Title: Proteome of the human HPB-ALL T-ALL cell line (1 to 216 of 3240)

HPB-ALL is a human T-cell acute lymphoblastic leukemia cell line maintained in serum-containing suspension culture. Whole-cell lysate was digested with trypsin and measured by single-shot label-free LC-MS/MS.

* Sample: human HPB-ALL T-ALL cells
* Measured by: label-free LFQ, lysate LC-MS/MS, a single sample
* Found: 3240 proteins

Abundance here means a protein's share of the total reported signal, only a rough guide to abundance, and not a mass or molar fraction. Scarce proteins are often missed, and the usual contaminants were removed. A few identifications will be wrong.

rank	gene name	description	abundance (ppm)
1	ACTG1	Actin, cytoplasmic 2	37000
2	H4C1	Histone H4	34000
3	GAPDH/GAPDHS	Glyceraldehyde-3-phosphate dehydrogenase	26000
4	TUBA1B/TUBA4B	Tubulin alpha-1B chain	23000
5	H2BC5	Histone H2B type 1-D	21000
6	EEF1A1/EEF1A1P5	Elongation factor 1-alpha 1	17000
7	TUBB4B	Tubulin beta-4B chain	16000
8	H2AC14/H2AC12/H2AJ/…	Histone H2A type 1-J	16000
9	PPIA/PPIAL4F/PPIAL4C/…	Peptidyl-prolyl cis-trans isomerase A	16000
10	ENO1	Alpha-enolase	14000
11	HSP90AA1/HSP90AA5P/HSP90AA2P	Heat shock protein HSP 90-alpha	14000
12	HSPA8/HSPA2	Heat shock cognate 71 kDa protein	13000
13	H3C1/H3-4/H3-5	Histone H3.1	9900
14	H1-2	Histone H1.2	9700
15	HSP90AB1/HSP90AB3P	Heat shock protein HSP 90-beta	8800
16	HNRNPA2B1	Heterogeneous nuclear ribonucleoproteins A2/B1	7100
17	HNRNPK	Heterogeneous nuclear ribonucleoprotein K	6600
18	PFN1	Profilin-1	6400
19	H1-5	Histone H1.5	6400
20	TUBB/TUBB8B	Tubulin beta chain	6000
21	PGK1/PGK2	Phosphoglycerate kinase 1	5800
22	NCL	Nucleolin	5800
23	LCP1	Plastin-2	5500
24	HSPD1	60 kDa heat shock protein, mitochondrial	4800
25	LDHB	L-lactate dehydrogenase B chain	4400
26	TPI1	Triosephosphate isomerase	4400
27	HNRNPA1/HNRNPA1L2	Heterogeneous nuclear ribonucleoprotein A1	4300
28	PKM/PKLR	Pyruvate kinase PKM	4100
29	EEF2	Elongation factor 2	4000
30	HNRNPU	Heterogeneous nuclear ribonucleoprotein U	4000
31	ATP5F1B	ATP synthase F(1) complex subunit beta, mitochondrial	3900
32	CFL1	Cofilin-1	3800
33	YWHAZ	14-3-3 protein zeta/delta	3800
34	ALDOA/ALDOB	Fructose-bisphosphate aldolase A	3800
35	HMGB1/HMGB1P1	High mobility group protein B1	3700
36	NPM1	Nucleophosmin	3600
37	HNRNPM	Heterogeneous nuclear ribonucleoprotein M	3400
38	STMN1	Stathmin	3400
39	LDHA/LDHAL6A/LDHC	L-lactate dehydrogenase A chain	3400
40	LMNB1	Lamin-B1	3300
41	VIM/DES/PRPH/…	Vimentin	3300
42	ATP5F1A	ATP synthase F(1) complex subunit alpha, mitochondrial	3200
43	PRDX1	Peroxiredoxin-1	3200
44	TFRC	Transferrin receptor protein 1	3200
45	HNRNPC	Heterogeneous nuclear ribonucleoproteins C1/C2	3200
46	PRKDC	DNA-dependent protein kinase catalytic subunit	3100
47	ADA	Adenosine deaminase	3000
48	HNRNPD	Heterogeneous nuclear ribonucleoprotein D0	3000
49	HNRNPH1	Heterogeneous nuclear ribonucleoprotein H	2900
50	GSTP1	Glutathione S-transferase P	2900
51	SLC25A5/SLC25A31	ADP/ATP translocase 2	2900
52	SFPQ	Splicing factor, proline- and glutamine-rich	2900
53	RAN	GTP-binding nuclear protein Ran	2800
54	MDH2	Malate dehydrogenase, mitochondrial	2800
55	TRIM28	Transcription intermediary factor 1-beta	2700
56	HNRNPL	Heterogeneous nuclear ribonucleoprotein L	2600
57	CSE1L	Exportin-2	2500
58	EIF4A1	Eukaryotic initiation factor 4A-I	2500
59	DHX9	ATP-dependent RNA helicase A	2400
60	CCT8	T-complex protein 1 subunit theta	2400
61	SYNCRIP	Heterogeneous nuclear ribonucleoprotein Q	2400
62	NME2/NME2P1	Nucleoside diphosphate kinase B	2300
63	PA2G4	Proliferation-associated protein 2G4	2300
64	TMSB4X	Thymosin beta-4	2300
65	PCNA	Proliferating cell nuclear antigen	2300
66	PTMA	Prothymosin alpha	2300
67	RACK1	Small ribosomal subunit protein RACK1	2300
68	YWHAE	14-3-3 protein epsilon	2300
69	DDX17	Probable ATP-dependent RNA helicase DDX17	2300
70	HSPA5	Endoplasmic reticulum chaperone BiP	2200
71	CCT3	T-complex protein 1 subunit gamma	2200
72	EEF1G	Elongation factor 1-gamma	2200
73	HNRNPA3	Heterogeneous nuclear ribonucleoprotein A3	2100
74	CCT2	T-complex protein 1 subunit beta	2100
75	DDX5	Probable ATP-dependent RNA helicase DDX5	2000
76	ARHGDIB	Rho GDP-dissociation inhibitor 2	2000
77	HSPA9	Stress-70 protein, mitochondrial	2000
78	H2BC21/H2BC11/H2BC3/…	Histone H2B type 2-E	1900
79	TUBB8	Tubulin beta-8 chain	1900
80	IDH2	Isocitrate dehydrogenase [NADP], mitochondrial	1900
81	RPS3A	Small ribosomal subunit protein eS1	1900
82	RPSA	Small ribosomal subunit protein uS2	1900
83	PABPC1/PABPC3/PABPC1L	Polyadenylate-binding protein 1	1900
84	CCT7	T-complex protein 1 subunit eta	1800
85	MIF	Macrophage migration inhibitory factor	1800
86	CALR	Calreticulin	1800
87	NONO	Non-POU domain-containing octamer-binding protein	1800
88	NAP1L1	Nucleosome assembly protein 1-like 1	1800
89	TLN1	Talin-1	1800
90	MSN	Moesin	1800
91	RPL4	Large ribosomal subunit protein uL4	1800
92	TPM3	Tropomyosin alpha-3 chain	1800
93	XRCC6	X-ray repair cross-complementing protein 6	1800
94	PTBP1	Polypyrimidine tract-binding protein 1	1700
95	MYH9/ACIN1/MYH7/…	Myosin-9	1700
96	FASN	Fatty acid synthase	1700
97	TOP2A	DNA topoisomerase 2-alpha	1700
98	PAICS	Bifunctional phosphoribosylaminoimidazole carboxylase/phosphoribosylaminoimidazole succinocarboxamide synthetase	1700
99	PCBP2	Poly(rC)-binding protein 2	1700
100	VCP	Transitional endoplasmic reticulum ATPase	1700
101	XRCC5	X-ray repair cross-complementing protein 5	1700
102	TAGLN2/TAGLN3	Transgelin-2	1700
103	RPS8	Small ribosomal subunit protein eS8	1600
104	MCM2	DNA replication licensing factor MCM2	1600
105	GOT2	Aspartate aminotransferase, mitochondrial	1600
106	RCC2	Protein RCC2	1600
107	UBA1	Ubiquitin-like modifier-activating enzyme 1	1600
108	STIP1	Stress-induced-phosphoprotein 1	1600
109	EEF1D	Elongation factor 1-delta	1600
110	TUBB2A	Tubulin beta-2A chain	1600
111	DYNC1H1	Cytoplasmic dynein 1 heavy chain 1	1600
112	MTHFD1	C-1-tetrahydrofolate synthase, cytoplasmic	1600
113	FABP5/FABP5P3	Fatty acid-binding protein 5	1500
114	DDX39B	Spliceosome RNA helicase DDX39B	1500
115	RPS3	Small ribosomal subunit protein uS3	1500
116	HSPE1	10 kDa heat shock protein, mitochondrial	1500
117	TCP1	T-complex protein 1 subunit alpha	1500
118	ILF3	Interleukin enhancer-binding factor 3	1500
119	PCBP1/PCBP4	Poly(rC)-binding protein 1	1500
120	HSP90B1/HSP90B2P	Endoplasmin	1500
121	VDAC1	Non-selective voltage-gated ion channel VDAC1	1500
122	CLTC	Clathrin heavy chain 1	1500
123	MCM6	DNA replication licensing factor MCM6	1500
124	CALM3/CALM2/CALM1/…	Calmodulin-3	1500
125	ATIC	Bifunctional purine biosynthesis protein ATIC	1500
126	TMPO	Lamina-associated polypeptide 2, isoform alpha	1500
127	WDR1	WD repeat-containing protein 1	1400
128	CCT5	T-complex protein 1 subunit epsilon	1400
129	PGAM1/PGAM2/PGAM4	Phosphoglycerate mutase 1	1400
130	CCT4	T-complex protein 1 subunit delta	1400
131	ANP32A/ANP32D/ANP32CP	Acidic leucine-rich nuclear phosphoprotein 32 family member A	1400
132	GDI2	Rab GDP dissociation inhibitor beta	1400
133	KHSRP	Far upstream element-binding protein 2	1400
134	ALYREF	THO complex subunit 4	1400
135	MCM3	DNA replication licensing factor MCM3	1400
136	HMGB2	High mobility group protein B2	1400
137	RPLP2/RPLP1	Large ribosomal subunit protein P2	1300
138	FLNA	Filamin-A	1300
139	HNRNPF	Heterogeneous nuclear ribonucleoprotein F	1300
140	RPLP0/RPLP0P6	Large ribosomal subunit protein uL10	1200
141	YWHAQ	14-3-3 protein theta	1200
142	RPL6	Large ribosomal subunit protein eL6	1200
143	HSPB1	Heat shock protein beta-1	1200
144	MCM5	DNA replication licensing factor MCM5	1200
145	RPL12	Large ribosomal subunit protein uL11	1200
146	MCM4/MCM8	DNA replication licensing factor MCM4	1200
147	IQGAP1	Ras GTPase-activating-like protein IQGAP1	1200
148	GANAB	Neutral alpha-glucosidase AB	1200
149	MCM7	DNA replication licensing factor MCM7	1200
150	SF3B3	Splicing factor 3B subunit 3	1200
151	PDIA3	Protein disulfide-isomerase A3	1200
152	CCT6A	T-complex protein 1 subunit zeta	1200
153	RANBP1	Ran-specific GTPase-activating protein	1200
154	PEBP1	Phosphatidylethanolamine-binding protein 1	1200
155	ST13/ST13P4/ST13P5	Hsc70-interacting protein	1200
156	PARK7	Parkinson disease protein 7	1100
157	YBX1	Y-box-binding protein 1	1100
158	SRSF3	Serine/arginine-rich splicing factor 3	1100
159	RPL7	Large ribosomal subunit protein uL30	1100
160	RPL7A	Large ribosomal subunit protein eL8	1100
161	SOD1	Superoxide dismutase [Cu-Zn]	1100
162	MKI67	Proliferation marker protein Ki-67	1100
163	HNRNPA0	Heterogeneous nuclear ribonucleoprotein A0	1100
164	FUBP1	Far upstream element-binding protein 1	1100
165	MATR3	Matrin-3	1100
166	SF3B1	Splicing factor 3B subunit 1	1100
167	RPL5	Large ribosomal subunit protein uL18	1100
168	RPS18	Small ribosomal subunit protein uS13	1100
169	HSPA4	Heat shock 70 kDa protein 4	1100
170	PRPF19	Pre-mRNA-processing factor 19	1100
171	PRPF8	Pre-mRNA-processing-splicing factor 8	1100
172	FKBP4	Peptidyl-prolyl cis-trans isomerase FKBP4	1100
173	PPA1	Inorganic pyrophosphatase	1100
174	IPO5	Importin-5	1000
175	KPNB1	Importin subunit beta-1	1000
176	NASP	Nuclear autoantigenic sperm protein	1000
177	GPI	Glucose-6-phosphate isomerase	1000
178	SNRNP200	U5 small nuclear ribonucleoprotein 200 kDa helicase	1000
179	SUPT16H	FACT complex subunit SPT16	1000
180	CBX3	Chromobox protein homolog 3	1000
181	PSME1	Proteasome activator complex subunit 1	1000
182	SRSF1	Serine/arginine-rich splicing factor 1	1000
183	SEPTIN9	Septin-9	990
184	RPL3/RPL3L	Large ribosomal subunit protein uL3	990
185	HNRNPR	Heterogeneous nuclear ribonucleoprotein R	990
186	ELAVL1/ELAVL2/ELAVL4	ELAV-like protein 1	970
187	NUMA1	Nuclear mitotic apparatus protein 1	970
188	RPS12	Small ribosomal subunit protein eS12	960
189	RPS4X	Small ribosomal subunit protein eS4, X isoform	960
190	MYH10	Myosin-10	950
191	TOP1	DNA topoisomerase 1	940
192	CAPZA1	F-actin-capping protein subunit alpha-1	930
193	PSMA6	Proteasome subunit alpha type-6	930
194	CLIC1	Chloride intracellular channel protein 1	930
195	RPS2	Small ribosomal subunit protein uS5	920
196	MDH1	Malate dehydrogenase, cytoplasmic	920
197	RPL18	Large ribosomal subunit protein eL18	920
198	RBMX/RBMXL2/RCOR2	RNA-binding motif protein, X chromosome	920
199	CORO1A	Coronin-1A	900
200	VDAC2	Non-selective voltage-gated ion channel VDAC2	900
201	DPYSL2	Dihydropyrimidinase-related protein 2	890
202	ILF2	Interleukin enhancer-binding factor 2	890
203	RUVBL1	RuvB-like 1	890
204	YWHAB	14-3-3 protein beta/alpha	880
205	SNRPD3	Small nuclear ribonucleoprotein Sm D3	880
206	DUT	Deoxyuridine 5'-triphosphate nucleotidohydrolase, mitochondrial	880
207	TUFM	Elongation factor Tu, mitochondrial	880
208	RPS11	Small ribosomal subunit protein uS17	870
209	EPRS1	Bifunctional glutamate/proline--tRNA ligase	870
210	PSAP	Prosaposin	860
211	DARS1	Aspartate--tRNA ligase, cytoplasmic	850
212	SNRPD2	Small nuclear ribonucleoprotein Sm D2	850
213	IFI16	Gamma-interferon-inducible protein 16	850
214	RPL10A	Large ribosomal subunit protein uL1	840
215	SF3B2	Splicing factor 3B subunit 2	840
216	RPS9	Small ribosomal subunit protein uS4	830

Adenosine deaminase (ADA) ranks among the most abundant proteins; this enzyme is characteristically high in immature T lymphoblasts. Stathmin, the transferrin receptor and plastin-2 also rank high, consistent with fast-growing leukocytes.